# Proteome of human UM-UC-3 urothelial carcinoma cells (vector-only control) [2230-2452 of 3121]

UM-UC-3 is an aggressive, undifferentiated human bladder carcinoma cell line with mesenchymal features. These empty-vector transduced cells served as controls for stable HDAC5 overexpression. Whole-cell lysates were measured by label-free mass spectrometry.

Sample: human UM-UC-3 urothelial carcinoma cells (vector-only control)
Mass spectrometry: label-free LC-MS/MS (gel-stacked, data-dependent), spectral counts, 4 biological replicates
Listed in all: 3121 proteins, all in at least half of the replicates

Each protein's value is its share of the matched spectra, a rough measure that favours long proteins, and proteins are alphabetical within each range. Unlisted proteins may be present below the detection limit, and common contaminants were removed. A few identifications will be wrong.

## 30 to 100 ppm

| gene | protein id | description |
| --- | --- | --- |
| AAGAB | Q6PD74 | Alpha- and gamma-adaptin-binding protein p34 |
| ABCB7 | O75027 | Iron-sulfur clusters transporter ABCB7, mitochondrial |
| ABCC1 | P33527 | Multidrug resistance-associated protein 1 |
| ACOT13 | Q9NPJ3 | Acyl-coenzyme A thioesterase 13 |
| ACSL1 | P33121 | Long-chain-fatty-acid--CoA ligase 1 |
| ACTR5 | Q9H9F9 | Actin-related protein 5 |
| ADI1 | Q9BV57 | Acireductone dioxygenase |
| ADNP | Q9H2P0 | Activity-dependent neuroprotector homeobox protein |
| AK1 | P00568 | Adenylate kinase isoenzyme 1 |
| AKR7A2 | O43488 | Aflatoxin B1 aldehyde reductase member 2 |
| APIP | Q96GX9 | Methylthioribulose-1-phosphate dehydratase |
| ARF5 | P84085 | ADP-ribosylation factor 5 |
| ARL1 | P40616 | ADP-ribosylation factor-like protein 1 |
| ARL6IP5 | O75915 | PRA1 family protein 3 |
| ARMC8 | Q8IUR7 | Armadillo repeat-containing protein 8 |
| ARPC5 | O15511 | Actin-related protein 2/3 complex subunit 5 |
| ATP2B1 | P20020 | Plasma membrane calcium-transporting ATPase 1 |
| ATP2C1 | P98194 | Calcium-transporting ATPase type 2C member 1 |
| ATP6V0D1 | P61421 | V-type proton ATPase subunit d 1 |
| ATRX | P46100 | Transcriptional regulator ATRX |
| ATXN2 | Q99700 | Ataxin-2 |
| BABAM2 | Q9NXR7 | BRISC and BRCA1-A complex member 2 |
| BAG3 | O95817 | BAG family molecular chaperone regulator 3 |
| BCL2L13 | Q9BXK5 | Bcl-2-like protein 13 |
| CACTIN | Q8WUQ7 | Splicing factor Cactin |
| CAT | P04040 | Catalase |
| CD70 | P32970 | CD70 antigen |
| CDC27 | P30260 | Cell division cycle protein 27 homolog |
| CDK2 | P24941 | Cyclin-dependent kinase 2 |
| CDK6 | Q00534 | Cyclin-dependent kinase 6 |
| CDS2 | O95674 | Phosphatidate cytidylyltransferase 2 |
| CERS2 | Q96G23 | Ceramide synthase 2 |
| CHMP5 | Q9NZZ3 | Charged multivesicular body protein 5 |
| CNOT9 | Q92600 | CCR4-NOT transcription complex subunit 9 |
| COX11 | Q9Y6N1 | Cytochrome c oxidase assembly protein COX11, mitochondrial |
| COX6B1 | P14854 | Cytochrome c oxidase subunit 6B1 |
| CRIP2 | P52943 | Cysteine-rich protein 2 |
| CUL2 | Q13617 | Cullin-2 |
| DDX51 | Q8N8A6 | ATP-dependent RNA helicase DDX51 |
| DDX56 | Q9NY93 | Probable ATP-dependent RNA helicase DDX56 |
| DHPS | P49366 | Deoxyhypusine synthase |
| DHX57 | Q6P158 | Putative ATP-dependent RNA helicase DHX57 |
| DNMT1 | P26358 | DNA (cytosine-5)-methyltransferase 1 |
| DNTTIP2 | Q5QJE6 | Deoxynucleotidyltransferase terminal-interacting protein 2 |
| DYNLT1 | P63172 | Dynein light chain Tctex-type 1 |
| EDF1 | O60869 | Endothelial differentiation-related factor 1 |
| ELAC2 | Q9BQ52 | Zinc phosphodiesterase ELAC protein 2 |
| ELOC | Q15369 | Elongin-C |
| ELP2 | Q6IA86 | Elongator complex protein 2 |
| ENO2 | P09104 | Gamma-enolase |
| EPDR1 | Q9UM22 | Mammalian ependymin-related protein 1 |
| EPN1 | Q9Y6I3 | Epsin-1 |
| ERAL1 | O75616 | GTPase Era, mitochondrial |
| ERH | P84090 | Enhancer of rudimentary homolog |
| EXOC2 | Q96KP1 | Exocyst complex component 2 |
| EXOSC5 | Q9NQT4 | Exosome complex component RRP46 |
| EZH2 | Q15910 | Histone-lysine N-methyltransferase EZH2 |
| FAHD2A | Q96GK7 | Oxaloacetate tautomerase FAHD2A, mitochondrial |
| FAM50A | Q14320 | Protein FAM50A |
| FARP1 | Q9Y4F1 | FERM, ARHGEF and pleckstrin domain-containing protein 1 |
| FASTKD2 | Q9NYY8 | FAST kinase domain-containing protein 2, mitochondrial |
| FBXO3 | Q9UK99 | F-box only protein 3 |
| FERMT1 | Q9BQL6 | Fermitin family homolog 1 |
| FMNL1 | O95466 | Formin-like protein 1 |
| FRA10AC1 | Q70Z53 | Protein FRA10AC1 |
| GABARAPL2 | P60520 | Gamma-aminobutyric acid receptor-associated protein-like 2 |
| GIT1 | Q9Y2X7 | ARF GTPase-activating protein GIT1 |
| GLDC | P23378 | Glycine dehydrogenase (decarboxylating), mitochondrial |
| GMDS | O60547 | GDP-mannose 4,6 dehydratase |
| GPD1L | Q8N335 | Glycerol-3-phosphate dehydrogenase 1-like protein |
| GRSF1 | Q12849 | G-rich sequence factor 1 |
| GSDMD | P57764 | Gasdermin-D |
| GSN | P06396 | Gelsolin |
| H2BC26 | Q8N257 | Histone H2B type 3-B |
| HCFC2 | Q9Y5Z7 | Host cell factor 2 |
| HECTD3 | Q5T447 | E3 ubiquitin-protein ligase HECTD3 |
| HLA-A | P04439 | HLA class I histocompatibility antigen, A alpha chain |
| HMCES | Q96FZ2 | Abasic site processing protein HMCES |
| HPF1 | Q9NWY4 | Histone PARylation factor 1 |
| HPS6 | Q86YV9 | BLOC-2 complex member HPS6 |
| HSDL2 | Q6YN16 | Hydroxysteroid dehydrogenase-like protein 2 |
| IAH1 | Q2TAA2 | Isoamyl acetate-hydrolyzing esterase 1 homolog |
| IFRD2 | Q12894 | Interferon-related developmental regulator 2 |
| IFT25 | Q9Y547 | Intraflagellar transport protein 25 homolog |
| IGBP1 | P78318 | Immunoglobulin-binding protein 1 |
| INCENP | Q9NQS7 | Inner centromere protein |
| INTS7 | Q9NVH2 | Integrator complex subunit 7 |
| IST1 | P53990 | IST1 homolog |
| IWS1 | Q96ST2 | Protein IWS1 homolog |
| KDELR2 | P33947 | ER lumen protein-retaining receptor 2 |
| LBR | Q14739 | Delta(14)-sterol reductase LBR |
| LRCH1 | Q9Y2L9 | Leucine-rich repeat and calponin homology domain-containing protein 1 |
| LRRFIP1 | Q32MZ4 | Leucine-rich repeat flightless-interacting protein 1 |
| LSM1 | O15116 | U6 snRNA-associated Sm-like protein LSm1 |
| MAGI3 | Q5TCQ9 | Membrane-associated guanylate kinase, WW and PDZ domain-containing protein 3 |
| MBLAC2 | Q68D91 | Acyl-coenzyme A thioesterase MBLAC2 |
| MED15 | Q96RN5 | Mediator of RNA polymerase II transcription subunit 15 |
| MED20 | Q9H944 | Mediator of RNA polymerase II transcription subunit 20 |
| MFN2 | O95140 | Mitofusin-2 |
| MICU2 | Q8IYU8 | Calcium uptake protein 2, mitochondrial |
| MIPEP | Q99797 | Mitochondrial intermediate peptidase |
| MIS18A | Q9NYP9 | Protein Mis18-alpha |
| MMUT | P22033 | Methylmalonyl-CoA mutase, mitochondrial |
| MOB4 | Q9Y3A3 | MOB-like protein phocein |
| MRPL14 | Q6P1L8 | Large ribosomal subunit protein uL14m |
| MTERF3 | Q96E29 | Transcription termination factor 3, mitochondrial |
| MTX1 | Q13505 | Metaxin-1 |
| MYADM | Q96S97 | Myeloid-associated differentiation marker |
| MYO5A | Q9Y4I1 | Unconventional myosin-Va |
| NADK2 | Q4G0N4 | NAD kinase 2, mitochondrial |
| NAPG | Q99747 | Gamma-soluble NSF attachment protein |
| NCOA5 | Q9HCD5 | Nuclear receptor coactivator 5 |
| NDUFS8 | O00217 | NADH dehydrogenase [ubiquinone] iron-sulfur protein 8, mitochondrial |
| NECTIN2 | Q92692 | Nectin-2 |
| NOP16 | Q9Y3C1 | Nucleolar protein 16 |
| NUBP2 | Q9Y5Y2 | Cytosolic Fe-S cluster assembly factor NUBP2 |
| NUCB2 | P80303 | Nucleobindin-2 |
| NUF2 | Q9BZD4 | Kinetochore protein Nuf2 |
| NUP58 | Q9BVL2 | Nucleoporin p58/p45 |
| ORC2 | Q13416 | Origin recognition complex subunit 2 |
| OSBPL8 | Q9BZF1 | Oxysterol-binding protein-related protein 8 |
| PDCD10 | Q9BUL8 | Programmed cell death protein 10 |
| PDCD5 | O14737 | Programmed cell death protein 5 |
| PGAM5 | Q96HS1 | Serine/threonine-protein phosphatase PGAM5, mitochondrial |
| PGP | A6NDG6 | Glycerol-3-phosphate phosphatase |
| PGRMC1 | O00264 | Membrane-associated progesterone receptor component 1 |
| PHAX | Q9H814 | Phosphorylated adapter RNA export protein |
| PIH1D1 | Q9NWS0 | PIH1 domain-containing protein 1 |
| PIR | O00625 | Pirin |
| PLBD2 | Q8NHP8 | Putative phospholipase B-like 2 |
| PNMA2 | Q9UL42 | Paraneoplastic antigen Ma2 |
| POLE3 | Q9NRF9 | DNA polymerase epsilon subunit 3 |
| POP4 | O95707 | Ribonuclease P protein subunit p29 |
| PPFIA1 | Q13136 | Liprin-alpha-1 |
| PRKACA | P17612 | cAMP-dependent protein kinase catalytic subunit alpha |
| PRKCI | P41743 | Protein kinase C iota type |
| PSME4 | Q14997 | Proteasome activator complex subunit 4 |
| PTPN12 | Q05209 | Tyrosine-protein phosphatase non-receptor type 12 |
| PURB | Q96QR8 | Transcriptional regulator protein Pur-beta |
| RAB6A | P20340 | Ras-related protein Rab-6A |
| RABEP1 | Q15276 | Rab GTPase-binding effector protein 1 |
| RAC2 | P15153 | Ras-related C3 botulinum toxin substrate 2 |
| RALA | P11233 | Ras-related protein Ral-A |
| RASA3 | Q14644 | Ras GTPase-activating protein 3 |
| RBM45 | Q8IUH3 | RNA-binding protein 45 |
| RBPJ | Q06330 | Recombining binding protein suppressor of hairless |
| RETSAT | Q6NUM9 | All-trans-retinol 13,14-reductase |
| RFT1 | Q96AA3 | Man(5)GlcNAc(2)-PP-dolichol translocation protein RFT1 |
| RHOC | P08134 | Rho-related GTP-binding protein RhoC |
| RNMT | O43148 | mRNA cap guanine-N(7) methyltransferase |
| RPS28 | P62857 | Small ribosomal subunit protein eS28 |
| RSL24D1 | Q9UHA3 | Probable ribosome biogenesis protein RLP24 |
| RTF1 | Q92541 | RNA polymerase-associated protein RTF1 homolog |
| SAFB2 | Q14151 | Scaffold attachment factor B2 |
| SCAMP1 | O15126 | Secretory carrier-associated membrane protein 1 |
| SCARB2 | Q14108 | Lysosome membrane protein 2 |
| SCFD2 | Q8WU76 | Sec1 family domain-containing protein 2 |
| SEPTIN8 | Q92599 | Septin-8 |
| SFXN4 | Q6P4A7 | Sideroflexin-4 |
| SH3GL1 | Q99961 | Endophilin-A2 |
| SHOC2 | Q9UQ13 | Leucine-rich repeat protein SHOC-2 |
| SHPK | Q9UHJ6 | Sedoheptulokinase |
| SIN3A | Q96ST3 | Paired amphipathic helix protein Sin3a |
| SIRPA | P78324 | Tyrosine-protein phosphatase non-receptor type substrate 1 |
| SLC12A9 | Q9BXP2 | Solute carrier family 12 member 9 |
| SLC25A15 | Q9Y619 | Mitochondrial ornithine transporter 1 |
| SMAD1 | Q15797 | Mothers against decapentaplegic homolog 1 |
| SMAP1 | Q8IYB5 | Stromal membrane-associated protein 1 |
| SPRYD7 | Q5W111 | SPRY domain-containing protein 7 |
| SRC | P12931 | Proto-oncogene tyrosine-protein kinase Src |
| SRP14 | P37108 | Signal recognition particle 14 kDa protein |
| SRRM1 | Q8IYB3 | Serine/arginine repetitive matrix protein 1 |
| SRSF2 | Q01130 | Serine/arginine-rich splicing factor 2 |
| STRIP1 | Q5VSL9 | Striatin-interacting protein 1 |
| STX16 | O14662 | Syntaxin-16 |
| SUZ12 | Q15022 | Polycomb protein SUZ12 |
| SWAP70 | Q9UH65 | Switch-associated protein 70 |
| SYAP1 | Q96A49 | Synapse-associated protein 1 |
| SYT4 | Q9H2B2 | Synaptotagmin-4 |
| TATDN1 | Q6P1N9 | Deoxyribonuclease TATDN1 |
| TBL2 | Q9Y4P3 | Transducin beta-like protein 2 |
| TCEA1 | P23193 | Transcription elongation factor A protein 1 |
| TCTN3 | Q6NUS6 | Tectonic-3 |
| TERF2 | Q15554 | Telomeric repeat-binding factor 2 |
| TEX264 | Q9Y6I9 | Testis-expressed protein 264 |
| TFB1M | Q8WVM0 | Dimethyladenosine transferase 1, mitochondrial |
| TIMM22 | Q9Y584 | Mitochondrial import inner membrane translocase subunit Tim22 |
| TMCO1 | Q9UM00 | Calcium load-activated calcium channel |
| TNKS1BP1 | Q9C0C2 | 182 kDa tankyrase-1-binding protein |
| TRAF2 | Q12933 | TNF receptor-associated factor 2 |
| TRIM56 | Q9BRZ2 | E3 ubiquitin-protein ligase TRIM56 |
| TRIP11 | Q15643 | Thyroid receptor-interacting protein 11 |
| TRMT5 | Q32P41 | tRNA (guanine(37)-N(1))-methyltransferase |
| TTC4 | O95801 | Tetratricopeptide repeat protein 4 |
| TUBGCP3 | Q96CW5 | Gamma-tubulin complex component 3 |
| UBA5 | Q9GZZ9 | Ubiquitin-like modifier-activating enzyme 5 |
| UBE2D2 | P62837 | Ubiquitin-conjugating enzyme E2 D2 |
| UBE2J1 | Q9Y385 | Ubiquitin-conjugating enzyme E2 J1 |
| UBXN1 | Q04323 | UBX domain-containing protein 1 |
| UFC1 | Q9Y3C8 | Ubiquitin-fold modifier-conjugating enzyme 1 |
| UGT8 | Q16880 | 2-hydroxyacylsphingosine 1-beta-galactosyltransferase |
| USP13 | Q92995 | Ubiquitin carboxyl-terminal hydrolase 13 |
| USP47 | Q96K76 | Ubiquitin carboxyl-terminal hydrolase 47 |
| VAC14 | Q08AM6 | Protein VAC14 homolog |
| VAV2 | P52735 | Guanine nucleotide exchange factor VAV2 |
| VIRMA | Q69YN4 | Protein virilizer homolog |
| VPS13C | Q709C8 | Intermembrane lipid transfer protein VPS13C |
| VPS18 | Q9P253 | Vacuolar protein sorting-associated protein 18 homolog |
| VPS52 | Q8N1B4 | Vacuolar protein sorting-associated protein 52 homolog |
| WASF1 | Q92558 | Actin-binding protein WASF1 |
| WDFY1 | Q8IWB7 | WD repeat and FYVE domain-containing protein 1 |
| WLS | Q5T9L3 | Protein wntless homolog |
| WRNIP1 | Q96S55 | ATPase WRNIP1 |
| XPO6 | Q96QU8 | Exportin-6 |
| YES1 | P07947 | Tyrosine-protein kinase Yes |
| ZBTB8OS | Q8IWT0 | Protein archease |
| ZC3HAV1L | Q96H79 | Zinc finger CCCH-type antiviral protein 1-like |
| ZC3HC1 | Q86WB0 | Zinc finger C3HC-type protein 1 |
| ZCCHC8 | Q6NZY4 | Zinc finger CCHC domain-containing protein 8 |
| ZMYND8 | Q9ULU4 | MYND-type zinc finger-containing chromatin reader ZMYND8 |
| ZNF326 | Q5BKZ1 | DBIRD complex subunit ZNF326 |
| ZNF622 | Q969S3 | Cytoplasmic 60S subunit biogenesis factor ZNF622 |
| ZNG1A | Q9BRT8 | Zinc-regulated GTPase metalloprotein activator 1A |